== Lck-interacting transmembrane adapter 1 (LIME1), Homo sapiens ==

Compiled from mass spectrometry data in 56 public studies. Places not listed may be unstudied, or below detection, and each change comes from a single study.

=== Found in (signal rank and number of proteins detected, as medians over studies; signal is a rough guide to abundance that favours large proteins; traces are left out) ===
- OPM-2 cells [#1700 of 8100 (1 study)]
- regulatory T cells [#1500 of 3100 (1 study)]
- conventional CD4+ T cells [#1500 of 3000 (1 study)]
- CD4+ T cells [#2300 of 7700 (3 studies, 1600 to 4400)]
- hepatocyte spheroids [#1800 of 3700 (1 study)]
- MM.1S cells [#2300 of 5400 (7 studies, 1400 to 4700)]
- CD3+ T cells [#1800 of 3100 (1 study)]
- kidney [#2600 of 6400 (1 study)]
- CD8+ T cells [#1800 of 2600 (1 study)]
- naive T cells [#2600 of 5400 (1 study)]
- blood [#2100 of 3400 (1 study)]
- memory T cells [#2700 of 5500 (1 study)]
- bone marrow plasma cells [#2000 of 2800 (1 study)]
- hepatocytes [#2500 of 4500 (5 studies, 1400 to 2900)]
- KMS-34 cells [#2500 of 4700 (1 study)]
- NCI-H929 cells [#3500 of 8500 (1 study)]
- T cells [#2700 of 4700 (2 studies, 2600 to 2800)]
- activated CD4+ T cells [#2300 of 3400 (1 study)]
- liver [#2600 of 4100 (6 studies, 1700 to 3200)]
- CD8+ CAR-T cells [#3600 of 6400 (1 study)]
- CD4+CCR6- T cells [#3300 of 5000 (1 study)]
- Ramos cells [#4000 of 6800 (1 study)]
- HMy2.C1R cells [#4400 of 7700 (1 study)]
- HT-29 cells [#5000 of 9400 (2 studies, 3900 to 6100)]
- LS180 cells [#5500 of 11000 (1 study)]
- JJN-3 cells [#5000 of 8400 (1 study)]
- peripheral blood mononuclear cells [#4500 of 6600 (1 study)]
- Jurkat cells [#4800 of 7500 (3 studies, 3800 to 5900)]
- HEK293 cells [#5900 of 11000 (1 study)]
- HepG2 cells [#5200 of 8200 (3 studies, 3100 to 6700)]
- SW480 cells [#5600 of 8500 (1 study)]
- LP-1 cells [#5600 of 8100 (1 study)]

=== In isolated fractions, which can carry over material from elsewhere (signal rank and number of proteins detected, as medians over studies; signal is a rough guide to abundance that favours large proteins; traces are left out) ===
- Jurkat cells, SMA-resistant membranes [#310 of 1500 (1 study)]
- plasma cells, cell surface [#820 of 3500 (1 study)]

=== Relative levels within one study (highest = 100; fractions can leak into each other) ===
- hepatocytes 100, Kupffer cells 5
- CCRF-CEM cells 100, CCRF-HSB-2 cells 81, COG-LL-317 cells 76, MOLT-3 cells 64, down to NALM-6 cells 5
- A3 cells 100, CCRF-CEM cells 83, ALL-SIL cells 71, COG-LL-317 cells 61, down to REH cells 11

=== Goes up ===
- primary B cells isolated from human peripheral blood and cultured | EBV infection (4 days) vs uninfected | 2.7-fold (n=3)
- primary B cells isolated from human peripheral blood and cultured | EBV infection (7 days) vs uninfected | 3.3-fold (n=3)
- primary B cells isolated from human peripheral blood and cultured | EBV infection (14 days) vs uninfected | 4.3-fold (n=3)
- primary B cells isolated from human peripheral blood and cultured | EBV infection (28 days) vs uninfected | 5.1-fold (n=3)

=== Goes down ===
- human CD4+ T cells infected in vitro with wild-type HIV-1 | tazemetostat vs DMSO, wild-type HIV-1 infection | 2.3-fold (n=6)
- human HepG2 hepatoma cells | acetaminophen plus interleukin-6 vs interleukin-6 alone | 3-fold (n=3)
- human HepG2 hepatoma cells | diclofenac plus interleukin-6 vs interleukin-6 alone | 3-fold (n=3)
- human HepG2 hepatoma cells | acetaminophen vs DMSO vehicle | 2.8-fold (n=3)
- human HepG2 hepatoma cells | diclofenac vs DMSO vehicle | 4-fold (n=3)
- human MM1.S multiple myeloma cells | dexamethasone plus spironolactone 10 µM vs solvent control | 1.5-fold (n=4)
- in vitro stimulated primary human T cells | chronic vs acute stimulation at day 6 | 14-fold (n=3)
- in vitro stimulated primary human T cells | chronic vs acute stimulation at day 8 | 23-fold (n=3)

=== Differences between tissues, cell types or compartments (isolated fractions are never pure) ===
- Homo sapiens CD4+ T cells | membrane/organelle fraction vs cytosol, resting cells | 1.7-fold higher (n=3)
- Homo sapiens | hepatic stellate cells vs hepatocytes | quantified only in Hepatocytes (n=3)
- Homo sapiens | liver sinusoidal endothelial cells vs hepatocytes | quantified only in Hepatocytes (n=3)

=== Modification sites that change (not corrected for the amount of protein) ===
- S61 phosphorylation (Q9H400): human BL-2 Burkitt lymphoma cells | 30 min anti-IgM stimulation vs unstimulated, both with DMSO solvent | 1.8-fold higher (n=2)
- S61 phosphorylation (Q9H400): human MM.1S multiple myeloma cells | 18 nM carfilzomib (24 h) vs DMSO | 4.2-fold lower (n=3)
- S70 phosphorylation (Q9H400): human BL-2 Burkitt lymphoma cells | 30 min anti-IgM stimulation vs unstimulated, both with DMSO solvent | 1.8-fold higher (n=2)
- S70 phosphorylation (Q9H400): human MM.1S multiple myeloma cells | 18 nM carfilzomib (24 h) vs DMSO | 7.4-fold lower (n=3)
- S74 phosphorylation (Q9H400): human MM.1S multiple myeloma cells | z-VAD-FMK added to carfilzomib vs carfilzomib alone | 2-fold lower (n=3)
- S95 phosphorylation (Q9H400): human primary CD8+ T cells | prostaglandin E2 vs untreated | 4.3-fold higher (n=5)
- T56 phosphorylation (Q9H400): human BL-2 Burkitt lymphoma cells | 30 min anti-IgM stimulation vs unstimulated, both with DMSO solvent | 1.4-fold higher (n=2)
- Y167 tyrosine phosphorylation (Q9H400): human TMD8 B-cell lymphoma cells expressing analog-sensitive CSK-T266G | 3-IB-PP1 (15 min) vs DMSO | 1.6-fold higher (n=2)
- Y167 tyrosine phosphorylation (Q9H400): human TMD8 B-cell lymphoma cells expressing analog-sensitive CSK-T266G | 3-IB-PP1 (120 min) vs DMSO | 2.2-fold higher (n=2)
- Y200 tyrosine phosphorylation (Q9H400): human TMD8 B-cell lymphoma cells expressing analog-sensitive CSK-T266G | 3-IB-PP1 (15 min) vs DMSO | 1.6-fold higher (n=2)
- Y200 tyrosine phosphorylation (Q9H400): human TMD8 B-cell lymphoma cells expressing analog-sensitive CSK-T266G | 3-IB-PP1 (120 min) vs DMSO | 1.7-fold higher (n=2)
- Y254 tyrosine phosphorylation (Q9H400): human TMD8 B-cell lymphoma cells expressing analog-sensitive CSK-T266G | 3-IB-PP1 (15 min) vs DMSO | 1.6-fold higher (n=2)
- Y254 tyrosine phosphorylation (Q9H400): human TMD8 B-cell lymphoma cells expressing analog-sensitive CSK-T266G | 3-IB-PP1 (120 min) vs DMSO | 1.5-fold higher (n=2)